Title: Protein content of B16F10 melanoma lung tumour foci in mice (1 to 205 of 5540)

Mouse B16F10 melanoma cells were injected into the tail vein of C57BL/6-background mice, where they colonise the lungs and form tumour foci. The mice received vehicle, auranofin or TRi-1, two inhibitors of the selenoenzyme thioredoxin reductase 1 (TXNRD1), which shift cellular redox balance towards oxidation. Although these inhibitors are studied as anti-cancer agents, in this model they unexpectedly increased lung tumour burden and expanded regulatory T cells. After perfusing the lungs, biopsies of the tumour foci were taken, and this page pools all treatment groups into one inventory of the proteins they contain.

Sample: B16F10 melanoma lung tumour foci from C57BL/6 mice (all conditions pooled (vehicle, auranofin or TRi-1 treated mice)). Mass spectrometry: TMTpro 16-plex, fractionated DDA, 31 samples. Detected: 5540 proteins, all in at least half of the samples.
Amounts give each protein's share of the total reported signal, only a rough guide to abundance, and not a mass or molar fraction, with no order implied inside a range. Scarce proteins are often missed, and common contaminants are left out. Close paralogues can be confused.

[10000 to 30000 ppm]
* Actb – Actin, cytoplasmic 1

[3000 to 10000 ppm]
* Alb – Albumin
* Aldoa – Fructose-bisphosphate aldolase A
* Cbr2 – Carbonyl reductase [NADPH] 2
* Cltc – Clathrin heavy chain 1
* Dync1h1 – Cytoplasmic dynein 1 heavy chain 1
* Eef1a1 – Elongation factor 1-alpha 1
* Eef2 – Elongation factor 2
* Fasn – Fatty acid synthase
* Flna – Filamin-A
* Gapdh – Glyceraldehyde-3-phosphate dehydrogenase
* H1-3 – Histone H1.3
* H4c1 – Histone H4
* Hba – Hemoglobin subunit alpha
* Hbb-b1/Hbb-b2 – Hemoglobin subunit beta-1
* Hnrnpa3 – Heterogeneous nuclear ribonucleoprotein A3
* Hsp90ab1 – Heat shock protein HSP 90-beta
* Hspa8 – Heat shock cognate 71 kDa protein
* Hspg2 – Basement membrane-specific heparan sulfate proteoglycan core protein
* Krt19 – Keratin, type I cytoskeletal 19
* Msn – Moesin
* Myh14 – Myosin-14
* Myh9 – Myosin-9
* Pkm – Pyruvate kinase PKM
* Plec – Plectin
* Rpl8 – Large ribosomal subunit protein uL2
* Slc25a5 – ADP/ATP translocase 2
* Sptan1 – Spectrin alpha chain, non-erythrocytic 1
* Sptbn1 – Spectrin beta chain, non-erythrocytic 1
* Tln1 – Talin-1
* Tpm1 – Tropomyosin alpha-1 chain
* Vcl – Vinculin
* Vim – Vimentin

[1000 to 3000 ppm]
* Ace – Angiotensin-converting enzyme
* Acly – ATP-citrate synthase
* Aco2 – Aconitate hydratase, mitochondrial
* Actn4 – Alpha-actinin-4
* Akr1b1 – Aldo-keto reductase family 1 member B1
* Aldh1a1 – Aldehyde dehydrogenase 1A1
* Aldh2 – Aldehyde dehydrogenase, mitochondrial
* Anxa1 – Annexin A1
* Anxa2 – Annexin A2
* Anxa3 – Annexin A3
* Anxa5 – Annexin A5
* Anxa6 – Annexin A6
* Ap2a1 – AP-2 complex subunit alpha-1
* Ap2b1 – AP-2 complex subunit beta
* Atp1a1 – Sodium/potassium-transporting ATPase subunit alpha-1
* Atp2a2 – Sarcoplasmic/endoplasmic reticulum calcium ATPase 2
* Atp5f1a – ATP synthase F(1) complex subunit alpha, mitochondrial
* Atp5f1b – ATP synthase F(1) complex catalytic subunit beta, mitochondrial
* Atp5if1 – ATPase inhibitor, mitochondrial
* Atp6v1a – V-type proton ATPase catalytic subunit A
* C3 – Complement C3
* Calm3/Calm2/Calm1/… – Calmodulin-3
* Calr – Calreticulin
* Canx – Calnexin
* Cap1 – Adenylyl cyclase-associated protein 1
* Cavin1 – Caveolae-associated protein 1
* Cavin2 – Caveolae-associated protein 2
* Cct2 – T-complex protein 1 subunit beta
* Cct3 – T-complex protein 1 subunit gamma
* Cct4 – T-complex protein 1 subunit delta
* Cct5 – T-complex protein 1 subunit epsilon
* Cct6a – T-complex protein 1 subunit zeta
* Cct8 – T-complex protein 1 subunit theta
* Cfl1 – Cofilin-1
* Col1a1 – Collagen alpha-1(I) chain
* Col1a2 – Collagen alpha-2(I) chain
* Col6a1 – Collagen alpha-1(VI) chain
* Copa – Coatomer subunit alpha
* Crip2 – Cysteine-rich protein 2
* Ctnnd1 – Catenin delta-1
* Ddx5 – Probable ATP-dependent RNA helicase DDX5
* Dpysl2 – Dihydropyrimidinase-related protein 2
* Eef1g – Elongation factor 1-gamma
* Ehd2 – EH domain-containing protein 2
* Eif3a – Eukaryotic translation initiation factor 3 subunit A
* Eif4a1 – Eukaryotic initiation factor 4A-I
* Eno1 – Alpha-enolase
* Enpep – Glutamyl aminopeptidase
* Eprs1 – Bifunctional glutamate/proline--tRNA ligase
* Etfa – Electron transfer flavoprotein subunit alpha, mitochondrial
* Fbn1 – Fibrillin-1
* Fga – Fibrinogen alpha chain
* Fkbp4 – Peptidyl-prolyl cis-trans isomerase FKBP4
* Flnb – Filamin-B
* Fmo2 – Dimethylaniline monooxygenase [N-oxide-forming] 2
* Fn1 – Fibronectin
* Gbp2 – Guanylate-binding protein 2
* Got1 – Aspartate aminotransferase, cytoplasmic
* Got2 – Aspartate aminotransferase, mitochondrial
* Gpi – Glucose-6-phosphate isomerase
* Gstm1 – Glutathione S-transferase Mu 1
* H2ax – Histone H2AX
* H2bc4/H2bc18/H2bc9/… – Histone H2B type 1-C/E/G
* H3-3a/H3-5 – Histone H3.3
* Hadha – Trifunctional enzyme subunit alpha, mitochondrial
* Hk1 – Hexokinase-1
* Hmgb1 – High mobility group protein B1
* Hnrnpa2b1 – Heterogeneous nuclear ribonucleoproteins A2/B1
* Hnrnpk – Heterogeneous nuclear ribonucleoprotein K
* Hnrnpm – Heterogeneous nuclear ribonucleoprotein M
* Hnrnpu – Heterogeneous nuclear ribonucleoprotein U
* Hsp90aa1 – Heat shock protein HSP 90-alpha
* Hsp90b1 – Endoplasmin
* Hspa4 – Heat shock 70 kDa protein 4
* Hspa5 – Endoplasmic reticulum chaperone BiP
* Hspa9 – Stress-70 protein, mitochondrial
* Hspd1 – 60 kDa heat shock protein, mitochondrial
* Idh2 – Isocitrate dehydrogenase [NADP], mitochondrial
* Iqgap1 – Ras GTPase-activating-like protein IQGAP1
* Krt8 – Keratin, type II cytoskeletal 8
* Lama3 – Laminin subunit alpha-3
* Lama5 – Laminin subunit alpha-5
* Lamb2 – Laminin subunit beta-2
* Lamc1 – Laminin subunit gamma-1
* Lcp1 – Plastin-2
* Ldha – L-lactate dehydrogenase A chain
* Lgals1 – Galectin-1
* Lmna – Prelamin-A/C
* Lmnb1 – Lamin-B1
* Lta4h – Leukotriene A-4 hydrolase
* Macf1 – Microtubule-actin cross-linking factor 1, isoforms 1/2/3/4
* Mdh1 – Malate dehydrogenase, cytoplasmic
* Mdh2 – Malate dehydrogenase, mitochondrial
* Mthfd1 – C-1-tetrahydrofolate synthase, cytoplasmic
* Mtx2 – Metaxin-2
* Myh10 – Myosin-10
* Myl12b – Myosin regulatory light chain 12B
* Myo1b – Unconventional myosin-Ib
* Myo1c – Unconventional myosin-Ic
* Ncl – Nucleolin
* Nme1 – Nucleoside diphosphate kinase A
* Nono – Non-POU domain-containing octamer-binding protein
* Npm1 – Nucleophosmin
* P4hb – Protein disulfide-isomerase
* Pakap – PALM2-AKAP2 fusion protein
* Pdia3 – Protein disulfide-isomerase A3
* Pdia4 – Protein disulfide-isomerase A4
* Pfkl – ATP-dependent 6-phosphofructokinase, liver type
* Pfkp – ATP-dependent 6-phosphofructokinase, platelet type
* Pfn1 – Profilin-1
* Pgam1 – Phosphoglycerate mutase 1
* Pgk1 – Phosphoglycerate kinase 1
* Phb2 – Prohibitin-2
* Ppia – Peptidyl-prolyl cis-trans isomerase A
* Ppib – Peptidyl-prolyl cis-trans isomerase B
* Prdx1 – Peroxiredoxin-1
* Prdx6 – Peroxiredoxin-6
* Prx – Periaxin
* Psme1 – Proteasome activator complex subunit 1
* Rab1a – Ras-related protein Rab-1A
* Rnf213 – E3 ubiquitin-protein ligase RNF213
* Rpl15 – Large ribosomal subunit protein eL15
* Rpl28 – Large ribosomal subunit protein eL28
* Rpl3 – Large ribosomal subunit protein uL3
* Rpl4 – Large ribosomal subunit protein uL4
* Rpl5 – Large ribosomal subunit protein uL18
* Rps11 – Small ribosomal subunit protein uS17
* Rps2 – Small ribosomal subunit protein uS5
* Rps3 – Small ribosomal subunit protein uS3
* Rps3a – Small ribosomal subunit protein eS1
* Rps9 – Small ribosomal subunit protein uS4
* Rrbp1 – Ribosome-binding protein 1
* S100a9 – Protein S100-A9
* Selenbp1/Selenbp2 – Methanethiol oxidase
* Serpinh1 – Serpin H1
* Snd1 – Staphylococcal nuclease domain-containing protein 1
* Ssb – Lupus La protein homolog
* Stat1 – Signal transducer and activator of transcription 1
* Stip1 – Stress-induced-phosphoprotein 1
* Tagln2 – Transgelin-2
* Tf – Serotransferrin
* Tgm2 – Protein-glutamine gamma-glutamyltransferase 2
* Tgtp1/Tgtp2 – T-cell-specific guanine nucleotide triphosphate-binding protein 1
* Tjp1 – Tight junction protein 1
* Tkt – Transketolase
* Tpi1 – Triosephosphate isomerase
* Tuba1b – Tubulin alpha-1B chain
* Tubb4b – Tubulin beta-4B chain
* Uap1l1 – UDP-N-acetylhexosamine pyrophosphorylase-like protein 1
* Uba1 – Ubiquitin-like modifier-activating enzyme 1
* Uggt1 – UDP-glucose:glycoprotein glucosyltransferase 1
* Ugp2 – UTP--glucose-1-phosphate uridylyltransferase
* Uqcrc2 – Cytochrome b-c1 complex subunit 2, mitochondrial
* Vcp – Transitional endoplasmic reticulum ATPase
* Vdac2 – Non-selective voltage-gated ion channel VDAC2
* Wdr1 – WD repeat-containing protein 1
* Xdh – Xanthine dehydrogenase/oxidase
* Ywhae – 14-3-3 protein epsilon
* Ywhaz – 14-3-3 protein zeta/delta

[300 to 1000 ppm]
* Ager – Advanced glycosylation end product-specific receptor
* Ahcy – Adenosylhomocysteinase
* Anxa4 – Annexin A4
* Copb2 – Coatomer subunit beta'
* Ctnna1 – Catenin alpha-1
* Gsn – Gelsolin
* Myof – Myoferlin
* Nid1 – Nidogen-1
* Oxct1 – Succinyl-CoA:3-ketoacid coenzyme A transferase 1, mitochondrial
* Rpl26 – Large ribosomal subunit protein uL24
* Rps16 – Small ribosomal subunit protein uS9
* Rps4x – Small ribosomal subunit protein eS4
* Sod1 – Superoxide dismutase [Cu-Zn]

Cytoskeletal and adhesion proteins (actin, moesin, non-muscle myosin, talin, plectin, filamin), glycolytic enzymes and chaperones dominate the top. Haemoglobin, albumin and serotransferrin rank high despite perfusion, so residual blood contributes. Carbonyl reductase 2, keratin 19 and extracellular-matrix proteins such as the basement-membrane proteoglycan perlecan and the elastic-fibre protein fibrillin-1 point to surrounding lung tissue in the biopsies alongside tumour cells.